== Arabidopsis thaliana At4g19880, Uncharacterized protein At4g19880 ==

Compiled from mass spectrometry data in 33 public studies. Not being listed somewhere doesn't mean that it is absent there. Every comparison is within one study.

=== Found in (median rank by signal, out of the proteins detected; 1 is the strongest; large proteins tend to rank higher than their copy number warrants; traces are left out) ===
* root; rank 210 of 7100 (4 studies, 65 to 350)
* shoot; rank 560 of 6000 (3 studies, 280 to 980)
* seedling (Arabidopsis thaliana with Actinacidiphila bryophytorum); rank 640 of 2400 (1 study)
* seedling (Arabidopsis thaliana with Actinacidiphila cocklensis); rank 640 of 2400 (1 study)
* leaf epidermis; rank 860 of 3700 (1 study)
* leaf epidermis (Arabidopsis thaliana with Fusarium graminearum); rank 890 of 3600 (1 study)
* whole plant; rank 1100 of 4600 (5 studies, 770 to 2600)
* seedling; rank 1200 of 4300 (13 studies, middle half 940 to 1400)
* leaf; rank 1500 of 3100 (5 studies, 920 to 2200)
* mature pollen; rank 2000 of 3700 (1 study)
* seed; rank 3400 of 7800 (1 study)

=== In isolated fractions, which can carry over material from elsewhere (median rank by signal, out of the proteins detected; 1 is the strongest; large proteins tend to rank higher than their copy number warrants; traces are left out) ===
* hypocotyl, cytosol; rank 260 of 2900 (1 study)
* cell suspension culture, soluble fraction; rank 490 of 6000 (1 study)

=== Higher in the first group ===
* leaves of 28-day-old Arabidopsis thaliana plants | pNHP1 line vs wild type | 2.9x (n=3)
* leaves of 28-day-old Arabidopsis thaliana plants | pNHP2 line vs wild type | 3.2x (n=3)
* roots of Arabidopsis thaliana seedlings | G. diazotrophicus PAL5 volatiles (21 days) vs no volatiles | 1.7x (n=3)
* seeds of Arabidopsis thaliana accession Cvi-0 | imbibed (48 h) vs after-ripened seeds, monosomal fraction | 10x (n=3)
* seeds of Arabidopsis thaliana accession Cvi-0 vs seeds of Arabidopsis thaliana accession Col-0 | Cvi-0 vs Col-0, imbibed seeds, monosomal fraction | 3x (n=3)
* shoots of 14-day-old Arabidopsis thaliana seedlings grown on MS Gelzan plates | proUBQ10::sfGFP-MfnG (OMY-producing) vs wild type | 2.6x (n=3)
* Arabidopsis thaliana Col-0 plants | nitrogen starvation vs control with nitrogen | 1.6x (n=4)
* Arabidopsis thaliana plants | nitrogen starvation vs control with nitrogen, in atg5 knockout | 1.6x (n=4)